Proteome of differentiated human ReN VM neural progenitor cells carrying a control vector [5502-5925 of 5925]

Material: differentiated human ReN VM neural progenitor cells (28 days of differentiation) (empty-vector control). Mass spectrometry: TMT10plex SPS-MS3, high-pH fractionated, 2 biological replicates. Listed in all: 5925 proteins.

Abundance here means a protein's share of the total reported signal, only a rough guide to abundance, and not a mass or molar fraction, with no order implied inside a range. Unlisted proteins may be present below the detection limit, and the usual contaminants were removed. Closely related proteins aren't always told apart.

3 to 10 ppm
gene	name
ABCA1	Phospholipid-transporting ATPase ABCA1
ABCA2	ATP-binding cassette sub-family A member 2
ABRACL	Costars family protein ABRACL
AFAP1L2	Actin filament-associated protein 1-like 2
AKTIP	AKT-interacting protein
APC2	Adenomatous polyposis coli protein 2
ARID2	AT-rich interactive domain-containing protein 2
ARL13B	ADP-ribosylation factor-like protein 13B
ARMC5	Armadillo repeat-containing protein 5
ATG13	Autophagy-related protein 13
ATG2A	Autophagy-related protein 2 homolog A
ATG2B	Autophagy-related protein 2 homolog B
ATP6V0A2	V-type proton ATPase 116 kDa subunit a 2
BCL2	Apoptosis regulator Bcl-2
BLOC1S2	Biogenesis of lysosome-related organelles complex 1 subunit 2
BLTP3B	Bridge-like lipid transfer protein family member 3B
BRD7	Bromodomain-containing protein 7
BTBD10	BTB/POZ domain-containing protein 10
C12orf57	Protein C10
C1orf43	Protein C1orf43
CABIN1	Calcineurin-binding protein cabin-1
CAPG	Macrophage-capping protein
CCDC32	Coiled-coil domain-containing protein 32
CDCA7L	Cell division cycle-associated 7-like protein
CDH4	Cadherin-4
CELSR2	Cadherin EGF LAG seven-pass G-type receptor 2
CEP135	Centrosomal protein of 135 kDa
CERS5	Ceramide synthase 5
CHADL	Chondroadherin-like protein
CHD3	Chromodomain-helicase-DNA-binding protein 3
CREBBP	CREB-binding protein
CRTC1	CREB-regulated transcription coactivator 1
CSNK1G3	Casein kinase I isoform gamma-3
CTNNAL1	Alpha-catulin
CUTC	Copper homeostasis protein cutC homolog
DCHS1	Protocadherin-16
DCUN1D3	DCN1-like protein 3
DDA1	DET1- and DDB1-associated protein 1
DDX49	Probable ATP-dependent RNA helicase DDX49
DDX52	Probable ATP-dependent RNA helicase DDX52
DGCR8	Microprocessor complex subunit DGCR8
DHDDS	Dehydrodolichyl diphosphate synthase complex subunit DHDDS
DMXL2	DmX-like protein 2
DNAJB5	DnaJ homolog subfamily B member 5
DNTTIP2	Deoxynucleotidyltransferase terminal-interacting protein 2
DSCC1	Sister chromatid cohesion protein DCC1
DUS2	tRNA-dihydrouridine(20) synthase [NAD(P)+]-like
DYNC2LI1	Cytoplasmic dynein 2 light intermediate chain 1
ECE1	Endothelin-converting enzyme 1
EFR3B	Protein EFR3 homolog B
EHMT2	Histone-lysine N-methyltransferase EHMT2
EPG5	Ectopic P granules protein 5 homolog
ETV6	Transcription factor ETV6
EVI5	Ecotropic viral integration site 5 protein homolog
EVPL	Envoplakin
FAM171A2	Protein FAM171A2
FBXL17	F-box/LRR-repeat protein 17
FBXL3	F-box/LRR-repeat protein 3
FCHSD2	F-BAR and double SH3 domains protein 2
FERRY3	Ferry endosomal RAB5 effector complex subunit 3
FGFR1	Fibroblast growth factor receptor 1
FHIP1B	FHF complex subunit HOOK-interacting protein 1B
FOXRED2	FAD-dependent oxidoreductase domain-containing protein 2
FPGS	Folylpolyglutamate synthase, mitochondrial
FRG1	Protein FRG1
GCFC2	Intron Large complex component GCFC2
GGT1	Glutathione hydrolase 1 proenzyme
GMEB1	Glucocorticoid modulatory element-binding protein 1
GPN2	GPN-loop GTPase 2
GRAMD2B	GRAM domain-containing protein 2B
HACE1	E3 ubiquitin-protein ligase HACE1
HAUS4	HAUS augmin-like complex subunit 4
HMGXB4	HMG domain-containing protein 4
HPS6	BLOC-2 complex member HPS6
INPP4B	Inositol polyphosphate 4-phosphatase type II
IRF9	Interferon regulatory factor 9
ISY1	Pre-mRNA-splicing factor ISY1 homolog
ITM2B	Integral membrane protein 2B
IVNS1ABP	Influenza virus NS1A-binding protein
JMJD1C	Probable JmjC domain-containing histone demethylation protein 2C
JPT2	Jupiter microtubule associated homolog 2
KDM3A	Lysine-specific demethylase 3A
KEAP1	Kelch-like ECH-associated protein 1
KIF27	Kinesin-like protein KIF27
KLHL13	Kelch-like protein 13
KMT2A	Histone-lysine N-methyltransferase 2A
KMT2C	Histone-lysine N-methyltransferase 2C
LACTB	Serine beta-lactamase-like protein LACTB, mitochondrial
LARP6	La-related protein 6
LIMD1	LIM domain-containing protein 1
LPAR1	Lysophosphatidic acid receptor 1
LRRC14	Leucine-rich repeat-containing protein 14
LRRFIP2	Leucine-rich repeat flightless-interacting protein 2
LZTS2	Leucine zipper putative tumor suppressor 2
MACO1	Macoilin
MAEA	E3 ubiquitin-protein transferase MAEA
MAF1	Repressor of RNA polymerase III transcription MAF1 homolog
MAGI3	Membrane-associated guanylate kinase, WW and PDZ domain-containing protein 3
MAN2B2	Epididymis-specific alpha-mannosidase
MAP3K4	Mitogen-activated protein kinase kinase kinase 4
MAPK8IP1	C-Jun-amino-terminal kinase-interacting protein 1
MAU2	MAU2 chromatid cohesion factor homolog
MBD1	Methyl-CpG-binding domain protein 1
MED10	Mediator of RNA polymerase II transcription subunit 10
MED30	Mediator of RNA polymerase II transcription subunit 30
MIER1	Mesoderm induction early response protein 1
MNAT1	CDK-activating kinase assembly factor MAT1
MON1A	Vacuolar fusion protein MON1 homolog A
MORC3	MORC family CW-type zinc finger protein 3
MTFR1	Mitochondrial fission regulator 1
MTMR10	Myotubularin-related protein 10
MYL9	Myosin regulatory light polypeptide 9
MYO5B	Unconventional myosin-Vb
NAA35	N-alpha-acetyltransferase 35, NatC auxiliary subunit
NCAPG2	Condensin-2 complex subunit G2
NFIX	Nuclear factor 1 X-type
NHSL1	NHS-like protein 1
NID1	Nidogen-1
NLGN4X	Neuroligin-4, X-linked
NOM1	Nucleolar MIF4G domain-containing protein 1
NOTCH3	Neurogenic locus notch homolog protein 3
NPAS3	Neuronal PAS domain-containing protein 3
NR1H2	Oxysterols receptor LXR-beta
NSMAF	Protein FAN
NSRP1	Nuclear speckle splicing regulatory protein 1
NUMB	Protein numb homolog
NUP42	Nucleoporin NUP42
ORC2	Origin recognition complex subunit 2
OTUD7B	OTU domain-containing protein 7B
PAN2	PAN2-PAN3 deadenylation complex catalytic subunit PAN2
PATZ1	POZ-, AT hook-, and zinc finger-containing protein 1
PAXBP1	PAX3- and PAX7-binding protein 1
PGPEP1	Pyroglutamyl-peptidase 1
PIAS1	E3 SUMO-protein ligase PIAS1
PIAS4	E3 SUMO-protein ligase PIAS4
PIP5K1A	Phosphatidylinositol 4-phosphate 5-kinase type-1 alpha
PJA1	E3 ubiquitin-protein ligase Praja-1
PLCG2	1-phosphatidylinositol 4,5-bisphosphate phosphodiesterase gamma-2
PLXNA2	Plexin-A2
PNMA1	Paraneoplastic antigen Ma1
POLD2	DNA polymerase delta subunit 2
POLG2	DNA polymerase subunit gamma-2
POLR3D	DNA-directed RNA polymerase III subunit RPC4
POLRMT	DNA-directed RNA polymerase, mitochondrial
PPP1R11	E3 ubiquitin-protein ligase PPP1R11
PRKAB1	5'-AMP-activated protein kinase subunit beta-1
PRKAG2	5'-AMP-activated protein kinase subunit gamma-2
PRKAR1B	cAMP-dependent protein kinase type I-beta regulatory subunit
PRRC2A	Protein PRRC2A
PRXL2B	Prostamide/prostaglandin F synthase
PTP4A1	Protein tyrosine phosphatase type IVA 1
PTPN2	Tyrosine-protein phosphatase non-receptor type 2
PYGM	Glycogen phosphorylase, muscle form
RAB15	Ras-related protein Rab-15
RAB3B	Ras-related protein Rab-3B
RBM15	RNA-binding protein 15
RBM19	Probable RNA-binding protein 19
RBM34	RNA-binding protein 34
RCOR2	REST corepressor 2
RFXANK	DNA-binding protein RFXANK
RGS6	Regulator of G-protein signaling 6
RHOBTB3	Rho-related BTB domain-containing protein 3
RIC8B	Chaperone Ric-8B
RIGI	Antiviral innate immune response receptor RIG-I
RPAP2	Putative RNA polymerase II subunit B1 CTD phosphatase RPAP2
RRM2	Ribonucleoside-diphosphate reductase subunit M2
RXRB	Retinoic acid receptor RXR-beta
SCG2	Secretogranin-2
SCO2	Protein SCO2 homolog, mitochondrial
SCYL3	Protein-associating with the carboxyl-terminal domain of ezrin
SHOC2	Leucine-rich repeat protein SHOC-2
SIK3	Serine/threonine-protein kinase SIK3
SLAIN2	SLAIN motif-containing protein 2
SLC37A4	Glucose-6-phosphate exchanger SLC37A4
SLU7	Pre-mRNA-splicing factor SLU7
SMCR8	Guanine nucleotide exchange protein SMCR8
SNX14	Sorting nexin-14
SNX29	Sorting nexin-29
SPC24	Kinetochore protein Spc24
SPC25	Kinetochore protein Spc25
SREK1	Splicing regulatory glutamine/lysine-rich protein 1
STAG1	Cohesin subunit SA-1
STAT5B	Signal transducer and activator of transcription 5B
STX10	Syntaxin-10
SUN1	SUN domain-containing protein 1
SURF6	Surfeit locus protein 6
SZT2	KICSTOR complex protein SZT2
TAF5L	TAF5-like RNA polymerase II p300/CBP-associated factor-associated factor 65 kDa subunit 5L
TBL3	Transducin beta-like protein 3
TCP11L2	T-complex protein 11-like protein 2
TCTN1	Tectonic-1
TCTN3	Tectonic-3
THADA	tRNA (32-2'-O)-methyltransferase regulator THADA
THAP12	52 kDa repressor of the inhibitor of the protein kinase
THOC3	THO complex subunit 3
TMEM131	Transmembrane protein 131
TMEM132E	Transmembrane protein 132E
TMEM67	Meckelin
TOP2A	DNA topoisomerase 2-alpha
TOX3	TOX high mobility group box family member 3
TRIM67	Tripartite motif-containing protein 67
TRMT10A	tRNA methyltransferase 10 homolog A
TRPC4AP	Short transient receptor potential channel 4-associated protein
TSC22D3	TSC22 domain family protein 3
TSEN34	tRNA-splicing endonuclease subunit Sen34
TTC27	Tetratricopeptide repeat protein 27
TTC33	Tetratricopeptide repeat protein 33
TUB	Tubby protein homolog
TUBGCP5	Gamma-tubulin complex component 5
TUBGCP6	Gamma-tubulin complex component 6
TYMS	Thymidylate synthase
UACA	Uveal autoantigen with coiled-coil domains and ankyrin repeats
UBA7	Ubiquitin-like modifier-activating enzyme 7
UBAC2	Ubiquitin-associated domain-containing protein 2
UBE2S	Ubiquitin-conjugating enzyme E2 S
UBE3B	Ubiquitin-protein ligase E3B
UBL7	Ubiquitin-like protein 7
USP40	Ubiquitin carboxyl-terminal hydrolase 40
USP6NL	USP6 N-terminal-like protein
USP9Y	Ubiquitin carboxyl-terminal hydrolase 9Y
UST	Uronyl 2-sulfotransferase
UTP3	Something about silencing protein 10
UTP6	U3 small nucleolar RNA-associated protein 6 homolog
VRK1	Serine/threonine-protein kinase VRK1
WASHC2C	WASH complex subunit 2C
WDR3	WD repeat-containing protein 3
XIAP	E3 ubiquitin-protein ligase XIAP
YAP1	Transcriptional coactivator YAP1
ZBED1	E3 SUMO-protein ligase ZBED1
ZBTB47	Zinc finger and BTB domain-containing protein 47
ZHX3	Zinc fingers and homeoboxes protein 3
ZNF316	Zinc finger protein 316
ZNF326	DBIRD complex subunit ZNF326
ZNF618	Zinc finger protein 618
ZNF827	Zinc finger protein 827
ZNHIT6	Box C/D snoRNA protein 1

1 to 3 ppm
gene	description
ABCC10	ATP-binding cassette sub-family C member 10
ABHD17A	Alpha/beta hydrolase domain-containing protein 17A
ABHD2	Monoacylglycerol lipase ABHD2
ACP6	Lysophosphatidic acid phosphatase type 6
ACSL4	Long-chain-fatty-acid--CoA ligase 4
ACTN3	Alpha-actinin-3
ADGRB2	Adhesion G protein-coupled receptor B2
AKAP11	A-kinase anchor protein 11
AKAP6	A-kinase anchor protein 6
ALG11	GDP-Man:Man(3)GlcNAc(2)-PP-Dol alpha-1,2-mannosyltransferase
AMFR	E3 ubiquitin-protein ligase AMFR
ANK3	Ankyrin-3
ANKRD11	Ankyrin repeat domain-containing protein 11
APBA3	Amyloid-beta A4 precursor protein-binding family A member 3
ARSK	Arylsulfatase K
ATP11A	Phospholipid-transporting ATPase IH
AXL	Tyrosine-protein kinase receptor UFO
BAG3	BAG family molecular chaperone regulator 3
BMS1	Ribosome biogenesis protein BMS1 homolog
BTN3A2	Butyrophilin subfamily 3 member A2
C15orf40	UPF0235 protein C15orf40
CC2D2A	Coiled-coil and C2 domain-containing protein 2A
CCDC175	Coiled-coil domain-containing protein 175
CENPF	Centromere protein F
CGN	Cingulin
CHTF18	Chromosome transmission fidelity protein 18 homolog
COBL	Protein cordon-bleu
COL18A1	Collagen alpha-1(XVIII) chain
CSPG4	Chondroitin sulfate proteoglycan 4
CUEDC1	CUE domain-containing protein 1
DDX3Y	ATP-dependent RNA helicase DDX3Y
DDX50	ATP-dependent RNA helicase DDX50
DDX54	ATP-dependent RNA helicase DDX54
DHX29	ATP-dependent RNA helicase DHX29
DIP2A	Disco-interacting protein 2 homolog A
DMWD	Dystrophia myotonica WD repeat-containing protein
DPP8	Dipeptidyl peptidase 8
DVL3	Segment polarity protein dishevelled homolog DVL-3
DXO	Decapping and exoribonuclease protein
FAHD2B	Oxaloacetate tautomerase FAHD2B, mitochondrial
FAM193A	Protein FAM193A
FAM89A	Protein FAM89A
FAM8A1	Protein FAM8A1
FBH1	F-box DNA helicase 1
FBXO10	F-box only protein 10
FHOD1	FH1/FH2 domain-containing protein 1
FKRP	Ribitol 5-phosphate transferase FKRP
FREM2	FRAS1-related extracellular matrix protein 2
GALNT13	Polypeptide N-acetylgalactosaminyltransferase 13
GGA2	ADP-ribosylation factor-binding protein GGA2
GTF3C6	General transcription factor 3C polypeptide 6
H2AC18	Histone H2A type 2-A
H3C15	Histone H3.2
HDAC4	Histone deacetylase 4
HPS5	BLOC-2 complex member HPS5
IDS	Iduronate 2-sulfatase
IQGAP3	Ras GTPase-activating-like protein IQGAP3
KCNN3	Small conductance calcium-activated potassium channel protein 3
KDM6A	Lysine-specific demethylase 6A
KIF1C	Kinesin-like protein KIF1C
KLHL11	Kelch-like protein 11
LRIG2	Leucine-rich repeats and immunoglobulin-like domains protein 2
LSM5	U6 snRNA-associated Sm-like protein LSm5
MALSU1	Mitochondrial assembly of ribosomal large subunit protein 1
MAP2K3	Dual specificity mitogen-activated protein kinase kinase 3
MAP3K7	Mitogen-activated protein kinase kinase kinase 7
MAST4	Microtubule-associated serine/threonine-protein kinase 4
MED13L	Mediator of RNA polymerase II transcription subunit 13-like
MGAT4B	Alpha-1,3-mannosyl-glycoprotein 4-beta-N-acetylglucosaminyltransferase B
MIB1	E3 ubiquitin-protein ligase MIB1
MIGA1	Mitoguardin 1
N4BP1	NEDD4-binding protein 1
NAV2	Neuron navigator 2
NBR1	Next to BRCA1 gene 1 protein
NCAPD3	Condensin-2 complex subunit D3
NCOA2	Nuclear receptor coactivator 2
NDUFAF6	NADH dehydrogenase (ubiquinone) complex I, assembly factor 6
NEURL4	Neuralized-like protein 4
NOC4L	Nucleolar complex protein 4 homolog
NRBF2	Nuclear receptor-binding factor 2
NSMCE4A	Non-structural maintenance of chromosomes element 4 homolog A
P3H3	Prolyl 3-hydroxylase 3
PALMD	Palmdelphin
PARG	Poly(ADP-ribose) glycohydrolase
PCDH8	Protocadherin-8
PCDHA5	Protocadherin alpha-5
PDE3A	cGMP-inhibited 3',5'-cyclic phosphodiesterase 3A
PDK3	[Pyruvate dehydrogenase (acetyl-transferring)] kinase isozyme 3, mitochondrial
PDSS2	All trans-polyprenyl-diphosphate synthase PDSS2
PEAK1	Inactive tyrosine-protein kinase PEAK1
PGGHG	Protein-glucosylgalactosylhydroxylysine glucosidase
PHC1	Polyhomeotic-like protein 1
PIK3CB	Phosphatidylinositol 4,5-bisphosphate 3-kinase catalytic subunit beta isoform
PLEKHF1	Pleckstrin homology domain-containing family F member 1
PNMA8B	Paraneoplastic antigen-like protein 8B
PRR14L	Protein PRR14L
PTPRD	Receptor-type tyrosine-protein phosphatase delta
QPCTL	Glutaminyl-peptide cyclotransferase-like protein
RAB3IP	Rab-3A-interacting protein
RAB43	Ras-related protein Rab-43
RAD54L2	Helicase ARIP4
RADIL	Ras-associating and dilute domain-containing protein
RANBP10	Ran-binding protein 10
RANBP17	Ran-binding protein 17
RAP2C	Ras-related protein Rap-2c
RERE	Arginine-glutamic acid dipeptide repeats protein
RIN1	Ras and Rab interactor 1
RIPOR2	Rho family-interacting cell polarization regulator 2
RIT1	GTP-binding protein Rit1
RNF113A	E3 ubiquitin-protein ligase RNF113A
RRP7A	Ribosomal RNA-processing protein 7 homolog A
RSBN1	Lysine-specific demethylase 9
SALL3	Sal-like protein 3
SEMA4C	Semaphorin-4C
SEPTIN4	Septin-4
SESTD1	SEC14 domain and spectrin repeat-containing protein 1
SETX	Probable helicase senataxin
SHC1	SHC-transforming protein 1
SLC12A6	Solute carrier family 12 member 6
SLC22A17	Solute carrier family 22 member 17
SLC4A3	Anion exchange protein 3
SMAD3	Mothers against decapentaplegic homolog 3
SNAP47	Synaptosomal-associated protein 47
SNX24	Sorting nexin-24
SPATS2	Spermatogenesis-associated serine-rich protein 2
SUPT20H	Transcription factor SPT20 homolog
TAF4	Transcription initiation factor TFIID subunit 4
TARBP1	tRNA (guanosine(18)-2'-O)-methyltransferase TARBP1
TBC1D32	Protein broad-minded
TBCEL	Tubulin-specific chaperone cofactor E-like protein
TFDP1	Transcription factor Dp-1
TMEM161A	Transmembrane protein 161A
TNIP2	TNFAIP3-interacting protein 2
TRAF4	TNF receptor-associated factor 4
TRAPPC13	Trafficking protein particle complex subunit 13
TRIM36	E3 ubiquitin-protein ligase TRIM36
TXLNG	Gamma-taxilin
UBE2G1	Ubiquitin-conjugating enzyme E2 G1
VEPH1	Ventricular zone-expressed PH domain-containing protein homolog 1
WNK2	Serine/threonine-protein kinase WNK2
WNK3	Serine/threonine-protein kinase WNK3
ZBTB20	Zinc finger and BTB domain-containing protein 20
ZC3H13	Zinc finger CCCH domain-containing protein 13
ZFC3H1	Zinc finger C3H1 domain-containing protein
ZGPAT	Zinc finger CCCH-type with G patch domain-containing protein
ZKSCAN8	Zinc finger protein with KRAB and SCAN domains 8
ZMYM1	Zinc finger MYM-type protein 1

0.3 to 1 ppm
gene name	protein name
ABL1	Tyrosine-protein kinase ABL1
ARAP2	Arf-GAP with Rho-GAP domain, ANK repeat and PH domain-containing protein 2
BCAR1	Breast cancer anti-estrogen resistance protein 1
CASP9	Caspase-9
ENO3	Beta-enolase
HECW2	E3 ubiquitin-protein ligase HECW2
IFT43	Intraflagellar transport protein 43 homolog
INSR	Insulin receptor
KBTBD4	Kelch repeat and BTB domain-containing protein 4
KDM5B	Lysine-specific demethylase 5B
KNTC1	Kinetochore-associated protein 1
LPIN1	Phosphatidate phosphatase LPIN1
LYN	Tyrosine-protein kinase Lyn
MCOLN1	Mucolipin-1
MIGA2	Mitoguardin 2
MTRF1	Peptide chain release factor 1, mitochondrial
MYH11	Myosin-11
NECTIN1	Nectin-1
PIPSL	Putative PIP5K1A and PSMD4-like protein
PPP1R1B	Protein phosphatase 1 regulatory subunit 1B
PPP3CC	Serine/threonine-protein phosphatase 2B catalytic subunit gamma isoform
RGS19	Regulator of G-protein signaling 19
SEC14L1	SEC14-like protein 1
SUPT3H	Transcription initiation protein SPT3 homolog
TIMP2	Metalloproteinase inhibitor 2
TSEN2	tRNA-splicing endonuclease subunit Sen2
TUBB1	Tubulin beta-1 chain
USP16	Ubiquitin carboxyl-terminal hydrolase 16
USP46	Ubiquitin carboxyl-terminal hydrolase 46
ZBTB1	Zinc finger and BTB domain-containing protein 1
ZNF224	Zinc finger protein 224
ZNF592	Zinc finger protein 592
ZNF746	Zinc finger protein 746

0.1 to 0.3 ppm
gene	description
ACTBL2	Beta-actin-like protein 2
GPSM2	G-protein-signaling modulator 2
KIT	Mast/stem cell growth factor receptor Kit
LPGAT1	Acyl-CoA:lysophosphatidylglycerol acyltransferase 1
PLCE1	1-phosphatidylinositol 4,5-bisphosphate phosphodiesterase epsilon-1
PSEN2	Presenilin-2
RRN3	RNA polymerase I-specific transcription initiation factor RRN3
TBC1D8B	TBC1 domain family member 8B